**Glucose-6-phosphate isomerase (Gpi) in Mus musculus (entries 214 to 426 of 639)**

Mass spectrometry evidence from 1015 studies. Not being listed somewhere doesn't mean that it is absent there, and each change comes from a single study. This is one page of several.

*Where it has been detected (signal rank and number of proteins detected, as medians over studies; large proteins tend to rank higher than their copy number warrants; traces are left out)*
• peritoneal mast cells  no. 220 of 4700 (1 study)
• iKras PDAC cells  no. 230 of 5100 (1 study)
• muscle satellite cells  no. 170 of 2700 (1 study)
• subcutaneous adipose tissue  no. 260 of 6200 (2 studies, 190 to 320)
• fibroblasts  no. 260 of 6400 (2 studies)
• germinal vesicle oocytes  no. 200 of 3800 (2 studies, 190 to 210)
• cortical GFP-negative cells  no. 210 of 3900 (2 studies, 200 to 210)
• liver sinusoidal endothelial cells  no. 270 of 6500 (1 study)
• peritoneal exudate cells  no. 230 of 4700 (1 study)
• pancreatic islets  no. 250 of 5700 (6 studies, 160 to 460)
• aorta  no. 180 of 2800 (6 studies, 98 to 320)
• B cells  no. 260 of 6000 (3 studies, 180 to 280)
• back skin  no. 210 of 3600 (1 study)
• embryo  no. 250 of 5400 (2 studies, 190 to 320)
• bone marrow-derived macrophages  no. 210 of 3600 (13 studies, middle half 70 to 230)
• ML-1 cells  no. 290 of 7000 (1 study)
• neocortex  no. 250 of 5100 (1 study)
• bEnd.3 cells  no. 260 of 5300 (2 studies, 170 to 340)
• lens fiber cells  no. 170 of 2300 (1 study)
• EpH4 cells  no. 150 of 1800 (1 study)
• aortic root  no. 180 of 2400 (1 study)
• pancreatic cancer cells  no. 300 of 7100 (1 study)
• AML12 cells  no. 230 of 4100 (3 studies, 84 to 430)
• brain interstitial fluid  no. 82 of 510 (1 study)
• CGR8 cells  no. 290 of 6000 (1 study)
• aortic arch  no. 150 of 1700 (3 studies, 120 to 290)
• 8-cell embryo  no. 160 of 1900 (4 studies, 130 to 190)
• 2-cell embryo  no. 160 of 1800 (2 studies, 110 to 200)
• embryonic stem cells  no. 260 of 4900 (26 studies, middle half 140 to 510)
• abscess interface (Mus musculus with Staphylococcus aureus)  no. 170 of 2200 (1 study)
• saliva  no. 200 of 2700 (1 study)
• stomach  no. 330 of 7700 (3 studies, 120 to 360)
• mesangial cells  no. 230 of 3500 (1 study)
• 4-cell embryo  no. 160 of 1700 (4 studies, 120 to 200)
• spleen B cells  no. 300 of 5900 (2 studies, 280 to 310)
• cardiomyocytes  no. 150 of 1600 (4 studies, 99 to 270)
• 1-cell embryo  no. 170 of 2000 (2 studies, 150 to 200)
• muscle stem cells  no. 300 of 5900 (2 studies, 110 to 480)
• cerebral microvessels  no. 190 of 2300 (1 study)
• J774A.1 cells  no. 310 of 5900 (1 study)
• small cell lung cancer cells  no. 300 of 5700 (1 study)
• neural stem cells  no. 240 of 3600 (4 studies, 44 to 370)
• pluripotent stem cells  no. 340 of 7000 (1 study)
• cortical neurons (Mus musculus with West Nile virus)  no. 280 of 4800 (1 study)
• bone marrow-derived macrophages (Mus musculus with Mycobacterium avium)  no. 190 of 2100 (1 study)
• gonadal white adipocytes  no. 360 of 7600 (1 study)
• primary myoblasts  no. 290 of 5000 (2 studies, 240 to 350)
• back skin dermis  no. 180 of 1900 (1 study)
• pancreas  no. 350 of 7000 (3 studies, 100 to 380)
• full-grown oocytes  no. 240 of 3200 (2 studies, 160 to 320)
• microglia  no. 320 of 5600 (10 studies, middle half 220 to 380)
• kidney cortex  no. 180 of 1700 (2 studies, 140 to 220)
• induced regulatory T cells  no. 270 of 3800 (1 study)
• C2C12 myotubes  no. 270 of 3700 (4 studies, 110 to 740)
• ileum (Mus musculus with Schistosoma mansoni)  no. 140 of 1100 (1 study)
• morula  no. 220 of 2400 (4 studies, 170 to 240)
• MPC3 cells  no. 220 of 2500 (1 study)
• glomerulus  no. 300 of 4200 (5 studies, 140 to 600)
• ovary  no. 390 of 6900 (2 studies, 200 to 580)
• bronchoalveolar lavage fluid  no. 120 of 690 (4 studies, 92 to 160)
• peritoneal macrophages  no. 390 of 6800 (1 study)
• oocytes and preimplantation embryos  no. 240 of 2600 (1 study)
• cortical neurons  no. 330 of 4900 (9 studies, middle half 270 to 360)
• metaphase II oocytes  no. 190 of 1600 (1 study)
• ileum  no. 190 of 1600 (3 studies, 59 to 220)
• prostate  no. 270 of 3100 (2 studies, 260 to 280)
• embryonic cerebral cortex  no. 390 of 6200 (2 studies, 150 to 630)
• tail tendon  no. 240 of 2300 (1 study)
• lung tumor-derived cells  no. 210 of 1800 (1 study)
• embryo head  no. 430 of 7400 (1 study)
• oocytes  no. 220 of 2000 (7 studies, 160 to 3100)
• Neuro-2a cells  no. 360 of 5200 (4 studies, 100 to 710)
• GT1-7 cells  no. 310 of 3700 (1 study)
• kidney tubules  no. 400 of 6100 (2 studies, 250 to 550)
• mini-oocytes  no. 400 of 6000 (1 study)
• liver  no. 350 of 4500 (97 studies, middle half 240 to 450)
• pancreatic epithelial cells  no. 390 of 5400 (1 study)
• mast cells  no. 430 of 6600 (1 study)
• pre-B cells  no. 290 of 3000 (2 studies, 260 to 320)
• embryonic fibroblasts  no. 370 of 4800 (26 studies, middle half 300 to 470)
• bone marrow pro/pre-B cells  no. 340 of 4200 (1 study)
• B16-F10 cells  no. 460 of 7400 (1 study)
• hepatocellular carcinoma tumor  no. 180 of 1100 (1 study)
• blastocyst  no. 350 of 4200 (5 studies, 300 to 740)
• carotid artery  no. 94 of 300 (1 study)
• colon epithelial cells  no. 380 of 4700 (5 studies, 270 to 630)
• gastric epithelial cells  no. 370 of 4400 (1 study)
• MEF cells  no. 410 of 5100 (1 study)
• pancreatic cancer organoids  no. 410 of 5100 (1 study)
• naive CD8+ T cells  no. 400 of 4700 (2 studies, 240 to 570)
• seminal vesicle  no. 140 of 560 (1 study)
• splenic CD4+ T cells  no. 240 of 1700 (1 study)
• marginal zone B cells  no. 420 of 4900 (1 study)
• splenic marginal zone B cells  no. 420 of 4900 (1 study)
• CLU177 cells  no. 380 of 4100 (1 study)
• E0771 cells  no. 470 of 6000 (1 study)
• 3T3-L1 adipocytes  no. 330 of 3000 (1 study)
• hematopoietic stem cells  no. 240 of 1500 (3 studies, 230 to 4500)
• calvarial osteoblasts  no. 440 of 4800 (1 study)
• kidney medullary cells  no. 410 of 4200 (1 study)
• colon crypt stem cells  no. 260 of 1600 (1 study)
• gonadal white adipose tissue  no. 210 of 1000 (1 study)
• colon absorptive progenitor cells  no. 260 of 1600 (1 study)
• round spermatids  no. 520 of 6100 (2 studies, 350 to 690)
• skin  no. 340 of 2600 (4 studies, 220 to 410)
• trachea  no. 240 of 1300 (1 study)
• mammary tumor cells  no. 350 of 2800 (2 studies, 160 to 540)
• visceral adipose tissue  no. 530 of 6300 (2 studies, 200 to 860)
• tendon  no. 370 of 3000 (2 studies, 160 to 580)
• alveolar macrophages  no. 440 of 4000 (1 study)
• dentate gyrus  no. 430 of 3800 (2 studies, 330 to 520)
• RIL-175 cells  no. 300 of 1900 (1 study)
• colon enterocytes  no. 280 of 1500 (1 study)
• granulosa cells  no. 410 of 3200 (1 study)
• cornea  no. 230 of 1000 (2 studies, 220 to 240)
• femur  no. 450 of 3700 (2 studies, 170 to 730)
• cortical projection neurons  no. 280 of 1400 (1 study)
• somatosensory cortex  no. 120 of 250 (1 study)
• splenic red pulp macrophages  no. 600 of 6400 (1 study)
• KPK cells  no. 470 of 3700 (1 study)
• mIMCD-3 cells  no. 560 of 5100 (2 studies, 420 to 690)
• bone marrow stromal cells  no. 220 of 800 (1 study)
• skeletal muscle fibers  no. 340 of 1700 (2 studies, 290 to 390)
• Pfa1 cells  no. 540 of 4100 (1 study)
• intestinal epithelial cells  no. 750 of 7300 (1 study)
• cornea (Mus musculus with Homo sapiens)  no. 260 of 830 (1 study)
• hepatocytes  no. 570 of 3900 (5 studies, 320 to 2100)
• ascites  no. 350 of 1500 (2 studies, 320 to 380)
• colon secretory progenitor cells  no. 320 of 1100 (1 study)
• cerebrospinal fluid  no. 310 of 1100 (5 studies, 100 to 480)
• small intestine epithelium  no. 630 of 4200 (2 studies, 530 to 720)
• activated CD4+ T cells  no. 660 of 4600 (2 studies, 650 to 670)
• Pfa1 embryonic fibroblasts  no. 420 of 1900 (1 study)
• efferent mesenteric lymph  no. 180 of 350 (1 study)
• reticulocytes  no. 440 of 2000 (1 study)
• mammary xenograft tumor (Homo sapiens with Mus musculus)  no. 940 of 8100 (1 study)
• feces (microbial community with Mus musculus)  no. 290 of 750 (1 study)
• Paneth cells  no. 720 of 4600 (1 study)
• Paneth cells (Mus musculus with Salmonella enterica)  no. 740 of 4600 (1 study)
• colon tuft cells  no. 320 of 830 (1 study)
• dendritic cells  no. 270 of 560 (1 study)
• lacrimal gland  no. 440 of 1500 (1 study)
• blood plasma (Mus musculus with Candida albicans)  no. 250 of 450 (1 study)
• inhibitory forebrain neurons  no. 720 of 3800 (1 study)
• primary hepatocytes  no. 850 of 4900 (2 studies, 410 to 1300)
• urine  no. 560 of 2000 (1 study)
• blood serum  no. 370 of 840 (3 studies, 300 to 670)
• blood plasma  no. 480 of 1000 (6 studies, 170 to 670)
• tear fluid  no. 570 of 1300 (2 studies, 490 to 640)
• pancreatic ductal adenocarcinoma xenograft (Homo sapiens with Mus musculus)  no. 840 of 2800 (1 study)
• intestinal crypts  no. 1000 of 4100 (1 study)
• intestinal dendritic cells  no. 400 of 580 (1 study)
• colon epithelium (Mus musculus with Citrobacter rodentium)  no. 1400 of 6300 (1 study)
• liver-recruited macrophages  no. 1200 of 4600 (1 study)
• renal proximal tubule cells  no. 850 of 2000 (1 study)
• cecal contents (microbial community with Mus musculus)  no. 840 of 1800 (1 study)
• hepatoma cells  no. 1800 of 8600 (1 study)
• feces  no. 690 of 990 (1 study)
• KP-1 cells  no. 1400 of 3600 (1 study)
• cecal submucosal edema  no. 1400 of 2100 (1 study)

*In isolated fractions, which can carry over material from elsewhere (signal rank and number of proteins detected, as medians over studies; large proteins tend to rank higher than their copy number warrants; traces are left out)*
• bone marrow c-Kit+ cells, culture medium  no. 6 of 1000 (1 study)
• bone marrow neutrophils, neutrophil extracellular traps  no. 25 of 4600 (1 study)
• bone marrow-derived macrophages, culture medium  no. 13 of 1200 (1 study)
• cortical neuron neurites, neurites  no. 32 of 4500 (1 study)
• hippocampus, cytosol  no. 44 of 7800 (1 study)
• gastrocnemius muscle, soluble fraction  no. 34 of 4300 (1 study)
• cerebral cortex, cytosol  no. 54 of 8200 (1 study)
• cortical neuron soma, soma  no. 48 of 5800 (1 study)
• skeletal muscle, soluble fraction  no. 35 of 3100 (1 study)
• retina photoreceptor segments, photoreceptor segments  no. 35 of 3000 (1 study)
• skeletal muscle, cytosol  no. 25 of 1500 (1 study)
• bone marrow neutrophils, neutrophil extracellular traps (Mus musculus with SFTS virus)  no. 43 of 4200 (1 study)
• retina outer nuclear layer, outer nuclear layer  no. 39 of 3200 (1 study)
• spleen macrophages, culture medium  no. 12 of 280 (1 study)
• bone marrow, cytoplasm  no. 64 of 7300 (1 study)
• small intestine, extracellular vesicles  no. 23 of 900 (1 study)
• brain, synaptic vesicles  no. 43 of 3100 (1 study)
• liver, post-nuclear supernatant  no. 49 of 3800 (1 study)
• MH-S cells, extracellular vesicles  no. 60 of 4300 (1 study)
• cancer-associated fibroblasts, culture medium  no. 54 of 3400 (1 study)
• embryonic fibroblasts, cytoplasm  no. 46 of 2000 (1 study)
• cortical neurons, axons  no. 36 of 1100 (1 study)
• brain, synaptoneurosomes  no. 76 of 4300 (1 study)
• cerebellar neurons, axons  no. 40 of 1100 (1 study)
• hippocampus, soluble fraction  no. 47 of 1500 (1 study)
• cerebral cortex, synaptosomes  no. 99 of 6400 (2 studies, 79 to 120)
• MIN6 cells, culture medium  no. 41 of 1100 (1 study)
• RAW264.7 cells, culture medium  no. 33 of 680 (1 study)
• hippocampus, FACS-sorted mossy fiber synaptosomes  no. 68 of 2400 (1 study)
• synaptosomes  no. 66 of 2300 (2 studies, 66 to 67)
• heart left ventricle, soluble fraction  no. 89 of 3800 (1 study)
• cortical cultures, culture medium  no. 72 of 2500 (1 study)
• 9091 pancreatic cancer cells, culture medium  no. 76 of 2700 (1 study)
• primary myoblasts, cytoplasm  no. 94 of 3800 (1 study)
• cortical cultures, culture medium (Mus musculus with Human alphaherpesvirus 1)  no. 81 of 2600 (1 study)
• striatum, crude synaptosomes  no. 46 of 830 (1 study)
• brain microvessels, microvascular fragments  no. 160 of 9100 (1 study)
• gonadal white adipocytes, culture medium  no. 140 of 6900 (1 study)
• small intestinal epithelial cells, cytosol  no. 120 of 4900 (1 study)
• Tm1 cells, culture medium  no. 53 of 940 (1 study)
• pancreatic cancer cells, culture medium  no. 93 of 2800 (1 study)
• hepatocytes, culture medium  no. 65 of 1400 (1 study)
• inferior colliculus, synaptosome-enriched P2 fraction  no. 120 of 4700 (1 study)
• brain and spinal cord, myelin  no. 120 of 4400 (1 study)
• striatum synaptosomes, synaptosomes  no. 93 of 2500 (1 study)
• hippocampus, P2 membrane fraction  no. 100 of 2900 (1 study)
• astrocytes, culture medium  no. 110 of 3400 (1 study)
• lung, soluble fraction  no. 83 of 1900 (1 study)
• triceps brachii muscle, soluble fraction  no. 52 of 720 (1 study)
• striatum, synaptosomes  no. 170 of 7800 (1 study)
• Melan-a cells, culture medium  no. 59 of 850 (1 study)
• brain, synaptosomes  no. 86 of 1800 (1 study)
• brain, mitochondria  no. 110 of 2700 (2 studies, 91 to 120)